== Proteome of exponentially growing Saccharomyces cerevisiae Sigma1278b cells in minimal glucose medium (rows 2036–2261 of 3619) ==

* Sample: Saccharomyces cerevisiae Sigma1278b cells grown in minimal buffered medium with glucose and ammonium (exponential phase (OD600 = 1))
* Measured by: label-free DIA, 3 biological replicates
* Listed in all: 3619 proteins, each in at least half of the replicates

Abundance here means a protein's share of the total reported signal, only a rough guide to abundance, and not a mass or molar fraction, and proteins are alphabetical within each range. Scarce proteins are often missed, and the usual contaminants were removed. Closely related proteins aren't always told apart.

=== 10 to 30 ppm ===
AAT1 (Aspartate aminotransferase, mitochondrial) [Q01802]; AIM22 (Putative lipoate-protein ligase A) [P47051]; AIM3 (Altered inheritance of mitochondria protein 3) [P38266]; AIM46 (Altered inheritance of mitochondria protein 46, mitochondrial) [P38885]; AIM6 (Altered inheritance of mitochondria protein 6) [Q07716]; ALT2 (Inactive alanine aminotransferase) [P52892]; AMS1 (Alpha-mannosidase) [P22855]; ANP1 (Mannan polymerase II complex ANP1 subunit) [P32629].
APE4 (Aspartyl aminopeptidase 4) [P38821]; ARG82 (Inositol polyphosphate multikinase) [P07250]; ARL3 (ADP-ribosylation factor-like protein 3) [Q02804]; ARP9 (Actin-like protein ARP9) [Q05123]; ASK1 (DASH complex subunit ASK1) [P35734]; ATG18 (Autophagy-related protein 18) [P43601]; ATG8 (Autophagy-related protein 8) [P38182]; ATP23 (Mitochondrial inner membrane protease ATP23) [P53722].
AYR1 (NADPH-dependent 1-acyldihydroxyacetone phosphate reductase) [P40471]; BBP1 (Spindle pole component BBP1) [Q12365]; BDF1 (Bromodomain-containing factor 1) [P35817]; BDP1 (Transcription factor TFIIIB component B'') [P46678]; BDS1 (Alkyl/aryl-sulfatase BDS1) [Q08347]; BET3 (Trafficking protein particle complex subunit BET3) [P36149]; BNI4 (Protein BNI4) [P53858]; BOL3 (BolA-like protein 3) [P39724].
BUD3 (Bud site selection protein 3) [P25558]; BUD8 (Bud site selection protein 8) [P41698]; CAR2 (Ornithine aminotransferase) [P07991]; CKB2 (Casein kinase II subunit beta') [P38930]; CMC1 (COX assembly mitochondrial protein) [P36064]; COP1 (Coatomer subunit alpha) [P53622]; COX23 (Cytochrome c oxidase-assembly factor COX23, mitochondrial) [P38824]; CPR2 (Peptidyl-prolyl cis-trans isomerase B) [P23285].
CRZ1 (Transcriptional regulator CRZ1) [P53968]; CTP1 (Tricarboxylate transport protein) [P38152]; CWC15 (Pre-mRNA-splicing factor CWC15) [Q03772]; CWC27 (Peptidyl-prolyl isomerase CWC27) [Q02770]; DAD1 (DASH complex subunit DAD1) [Q12248]; DAM1 (DASH complex subunit DAM1) [P53267]; DCP1 (mRNA-decapping enzyme subunit 1) [Q12517]; DEG1 (tRNA pseudouridine(38/39) synthase) [P31115].
DIA4 (Serine--tRNA ligase, mitochondrial) [P38705]; DIC1 (Mitochondrial dicarboxylate transporter) [Q06143]; DRS1 (ATP-dependent RNA helicase DRS1) [P32892]; DSE4 (Glucan endo-1,3-beta-D-glucosidase 1) [P53753]; DUS4 (tRNA-dihydrouridine(20a/20b) synthase [NAD(P)+]) [Q06063]; EBP2 (rRNA-processing protein EBP2) [P36049]; EBS1 (Nonsense-mediated mRNA decay factor EBS1) [Q03466]; ECM38 (Glutathione hydrolase proenzyme) [Q05902].
EFM3 (Protein-lysine N-methyltransferase EFM3) [P47163]; ERB1 (Ribosome biogenesis protein ERB1) [Q04660]; ERG27 (3-keto-steroid reductase ERG27) [Q12452]; ERG28 (Ergosterol biosynthetic protein 28) [P40030]; ERO1 (Endoplasmic oxidoreductin-1) [Q03103]; FBP26 (Fructose-2,6-bisphosphatase) [P32604]; FCF1 (rRNA-processing protein FCF1) [Q05498]; FIS1 (Mitochondrial fission 1 protein) [P40515].
FMP46 (Putative redox protein FMP46, mitochondrial) [P36141]; FOL1 (Folic acid synthesis protein FOL1) [P53848]; FRA1 (Putative Xaa-Pro aminopeptidase FRA1) [Q07825]; FSF1 (Sideroflexin FSF1) [Q12029]; FYV6 (Protein FYV6) [P53913]; GCD14 (tRNA (adenine(58)-N(1))-methyltransferase catalytic subunit TRM61) [P46959]; GCD7 (Translation initiation factor eIF2B subunit beta) [P32502]; GND2 (6-phosphogluconate dehydrogenase, decarboxylating 2) [P53319].
GPX2 (Glutathione peroxidase-like peroxiredoxin 2) [P38143]; HAL5 (Serine/threonine-protein kinase HAL5) [P38970]; HBT1 (Protein HBT1) [Q07653]; HRR25 (Casein kinase I homolog HRR25) [P29295]; IMG1 (Large ribosomal subunit protein bL19m) [P25626]; IPI3 (Pre-rRNA-processing protein IPI3) [P53877]; IRC25 (Proteasome chaperone 3) [Q07951]; JIP5 (WD repeat-containing protein JIP5) [Q06214].
JJJ3 (Diphthamide biosynthesis protein 4) [P47138]; JLP2 (Protein JLP2) [P40206]; KAP114 (Importin subunit beta-5) [P53067]; KIC1 (Serine/threonine-protein kinase KIC1) [P38692]; KOG1 (Target of rapamycin complex 1 subunit KOG1) [P38873]; KTR1 (Alpha-1,2 mannosyltransferase KTR1) [P27810]; LST8 (Target of rapamycin complex subunit LST8) [P41318]; MAF1 (Repressor of RNA polymerase III transcription MAF1) [P41910].
MCM2 (DNA replication licensing factor MCM2) [P29469]; MCM5 (Minichromosome maintenance protein 5) [P29496]; MED11 (Mediator of RNA polymerase II transcription subunit 11) [Q99278]; MED2 (Mediator of RNA polymerase II transcription subunit 2) [Q12124]; MGS1 (DNA-dependent ATPase MGS1) [P40151]; MLF3 (Protein MLF3) [P32047]; MLP2 (Protein MLP2) [P40457]; MNN14 (Mannosyltransferase regulator 14) [P40355].
MNN2 (Alpha-1,2-mannosyltransferase MNN2) [P38069]; MOB1 (DBF2 kinase activator protein MOB1) [P40484]; MRP17 (Small ribosomal subunit protein bS6m) [P28778]; MRP49 (Large ribosomal subunit protein mL61) [P32388]; MRP51 (Small ribosomal subunit protein bS1m) [Q02950]; MRPL15 (Large ribosomal subunit protein mL57) [P36523]; MRPL24 (Large ribosomal subunit protein bL28m) [P36525]; MRPL25 (Large ribosomal subunit protein mL59) [P23369].
MRPL33 (Large ribosomal subunit protein uL30m) [P20084]; MRPL8 (Large ribosomal subunit protein bL17m) [P22353]; MRPS12 (Small ribosomal subunit protein uS12m) [P53732]; MRPS28 (Small ribosomal subunit protein uS15m) [P21771]; MRPS5 (Small ribosomal subunit protein uS5m) [P33759]; MSC6 (Meiotic sister-chromatid recombination protein 6, mitochondrial) [Q08818]; MSI1 (Histone-binding protein MSI1) [P13712]; MSS116 (ATP-dependent RNA helicase MSS116, mitochondrial) [P15424].
MTQ1 (Mitochondrial MRF1 N(5)-glutamine methyltransferase MTQ1) [P53944]; MTQ2 (eRF1 methyltransferase catalytic subunit MTQ2) [Q03920]; MVP1 (Sorting nexin MVP1) [P40959]; NBA1 (Protein NBA1) [Q08229]; NBP35 (Cytosolic Fe-S cluster assembly factor NBP35) [P52920]; NEO1 (Phospholipid-transporting ATPase NEO1) [P40527]; NKP1 (Inner kinetochore subunit NKP1) [Q12493]; NMA2/NMA1 (Nicotinamide/nicotinic acid mononucleotide adenylyltransferase 2) [P53204].
NNR2 (ATP-dependent (S)-NAD(P)H-hydrate dehydratase) [P36059]; NOB1 (20S-pre-rRNA D-site endonuclease NOB1) [Q08444]; NOG2 (Nucleolar GTP-binding protein 2) [P53742]; NOP4 (Nucleolar protein 4) [P37838]; NOT5 (General negative regulator of transcription subunit 5) [Q12514]; NRD1 (Protein NRD1) [P53617]; NUP53 (Nucleoporin NUP53) [Q03790]; OM14 (Mitochondrial outer membrane protein OM14) [P38325].
OPI1 (Transcriptional repressor OPI1) [P21957]; OPI3 (Phosphatidyl-N-methylethanolamine N-methyltransferase) [P05375]; PBR1 (Uncharacterized oxidoreductase YNL181W) [P53878]; PCS60 (Oxalate--CoA ligase) [P38137]; PDP3 (NuA3 HAT complex component PDP3) [Q06188]; PEP12 (Syntaxin PEP12) [P32854]; PEX5 (Peroxisomal targeting signal receptor) [P35056]; PLB2 (Lysophospholipase 2) [Q03674].
PMC1 (Calcium-transporting ATPase 2) [P38929]; PMR1 (Calcium-transporting ATPase 1) [P13586]; PMT2 (Dolichyl-phosphate-mannose--protein mannosyltransferase 2) [P31382]; POL12 (DNA polymerase alpha subunit B) [P38121]; PPH3 (Serine/threonine-protein phosphatase 4 catalytic subunit) [P32345]; PPM2 (tRNA wybutosine-synthesizing protein 4) [Q08282]; PPN1 (Endopolyphosphatase) [Q04119]; PRM15 (Phosphoribomutase) [Q03262].
PRP6 (Pre-mRNA-splicing factor 6) [P19735]; PRS2 (Ribose-phosphate pyrophosphokinase 2) [P38620]; PSP1 (Protein PSP1) [P50896]; PST1 (Cell wall mannoprotein PST1) [Q12355]; PUF4 (Pumilio homology domain family member 4) [P25339]; PUN1 (Protein PUN1) [Q06991]; QCR8 (Cytochrome b-c1 complex subunit 8, mitochondrial) [P08525]; RAD53 (Serine/threonine-protein kinase RAD53) [P22216].
RAD59 (DNA repair protein RAD59) [Q12223]; RAI1 (Decapping nuclease RAI1) [P53063]; RAM1 (Protein farnesyltransferase subunit beta) [P22007]; RAT1 (5'-3' exoribonuclease 2) [Q02792]; RCN1 (Calcipressin-like protein) [P36054]; RDS3 (Pre-mRNA-splicing factor RDS3) [Q06835]; REP1 (Partitioning protein REP1) [P03871]; RHO4 (GTP-binding protein RHO4) [Q00246].
RIM20 (pH-response regulator protein palA/RIM20) [Q12033]; RNR3 (Ribonucleoside-diphosphate reductase large chain 2) [P21672]; ROX3 (Mediator of RNA polymerase II transcription subunit 19) [P25046]; RPM2 (Ribonuclease P protein component, mitochondrial) [Q02773]; RQC2 (Ribosome quality control complex subunit 2) [Q12532]; RRP45 (Exosome complex component RRP45) [Q05636]; RTS1 (Serine/threonine-protein phosphatase 2A 56 kDa regulatory subunit delta isoform) [P38903]; RTT106 (Histone chaperone RTT106) [P40161].
SAP155 (SIT4-associating protein SAP155) [P43612]; SCM4 (Protein SCM4) [P32564]; SEC28 (Coatomer subunit epsilon) [P40509]; SEC63 (Protein translocation protein SEC63) [P14906]; SGF73 (SAGA complex subunit SGF73) [P53165]; SHO1 (High osmolarity signaling protein SHO1) [P40073]; SIN3 (Transcriptional regulatory protein SIN3) [P22579]; SIR2 (NAD-dependent histone deacetylase SIR2) [P06700].
SIR4 (Regulatory protein SIR4) [P11978]; SIS2 (Phosphopantothenoylcysteine decarboxylase subunit SIS2) [P36024]; SMB1 (Small nuclear ribonucleoprotein-associated protein B) [P40018]; SMC3 (Structural maintenance of chromosomes protein 3) [P47037]; SMD1 (Small nuclear ribonucleoprotein Sm D1) [Q02260]; SMX3 (Small nuclear ribonucleoprotein F) [P54999]; SNF6 (Transcription regulatory protein SNF6) [P18888]; SNQ2 (Protein SNQ2) [P32568].
SOK2 (Protein SOK2) [P53438]; SOL4 (6-phosphogluconolactonase 4) [P53315]; SPC25 (Kinetochore protein SPC25) [P40014]; SPP381 (Pre-mRNA-splicing factor SPP381) [P38282]; SRB7 (Mediator of RNA polymerase II transcription subunit 21) [P47822]; STB3 (Protein STB3) [Q12427]; SUV3 (ATP-dependent RNA helicase SUV3, mitochondrial) [P32580]; SWA2 (Auxilin-like clathrin uncoating factor SWA2) [Q06677].
SYO1 (Synchronized import protein 1) [Q07395]; TAF6 (SAGA complex/transcription factor TFIID complex subunit TAF6) [P53040]; TAP42 (Type 2A phosphatase-associated protein 42) [Q04372]; TCA17 (TRAPP-associated protein TCA17) [P32613]; TCD2 (tRNA threonylcarbamoyladenosine dehydratase 2) [P36101]; TED1 (Protein TED1) [P40533]; TFA1 (Transcription initiation factor IIE subunit alpha) [P36100]; TFB3 (RNA polymerase II transcription factor B subunit 3) [Q03290].
TOD6 (Transcriptional regulatory protein TOD6) [P34219]; TOP2 (DNA topoisomerase 2) [P06786]; TOR2 (Serine/threonine-protein kinase TOR2) [P32600]; TRM12 (tRNA wybutosine-synthesizing protein 2) [Q04235]; TRS33 (Trafficking protein particle complex subunit 33) [Q99394]; TSL1 (Trehalose synthase complex regulatory subunit TSL1) [P38427]; TSR1 (Ribosome biogenesis protein TSR1) [Q07381]; USB1 (U6 snRNA phosphodiesterase 1) [Q12208].
UTP11 (U3 small nucleolar RNA-associated protein 11) [P34247]; UTP15 (U3 small nucleolar RNA-associated protein 15) [Q04305]; UTP23 (rRNA-processing protein UTP23) [Q12339]; UTP5 (U3 small nucleolar RNA-associated protein 5) [Q04177]; UTP9 (U3 small nucleolar RNA-associated protein 9) [P38882]; VID28 (GID complex subunit 5) [P40547]; VPS51 (Vacuolar protein sorting-associated protein 51) [P36116]; VPS60 (Vacuolar protein-sorting-associated protein 60) [Q03390].
WHI2 (Growth regulation protein) [P12611]; WHI5 (G1-specific transcriptional repressor WHI5) [Q12416]; YAP1 (AP-1-like transcription factor YAP1) [P19880]; YBR056W (Uncharacterized glycosyl hydrolase YBR056W) [P38081]; YBR197C (Uncharacterized protein YBR197C) [P38306]; YCH1 (CDC25-like phosphatase YCH1) [P42937]; YDR541C (Putative uncharacterized oxidoreductase YDR541C) [Q03049]; YFR018C (Uncharacterized protein YFR018C) [P43599].
YGL041W-A (Uncharacterized protein YGL041W-A, mitochondrial) [P0C5N3]; YGR117C (Uncharacterized protein YGR117C) [P53270]; YGR127W (Uncharacterized protein YGR127W) [P53275]; YHR138C (Uncharacterized protein YHR138C) [P38841]; YJU2 (Splicing factor YJU2) [P28320]; YLR326W (Uncharacterized membrane protein YLR326W) [Q06170]; YML131W (Uncharacterized membrane protein YML131W) [Q03102]; YMR130W (Uncharacterized protein YMR130W) [Q04223].
YPT10 (GTP-binding protein YPT10) [P38146]; YRB30 (Ran-specific GTPase-activating protein 30) [P53107].